**LPA 14:0**

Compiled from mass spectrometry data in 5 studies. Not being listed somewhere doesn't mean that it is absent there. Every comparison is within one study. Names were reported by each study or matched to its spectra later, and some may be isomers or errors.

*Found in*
* Neuro2A cells (Mus musculus) | 1 study
* blood serum (Mus musculus) | 1 study
* blood plasma (Mus musculus) | 1 study
* liver (Rattus norvegicus) | 1 study
* blood plasma (Rattus norvegicus) | 1 study

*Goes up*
* mouse Neuro2A Piezo1-knockout cells transiently transfected with a plasmid; TMEM120A expression vs mock vector: 2.7-fold (n=3)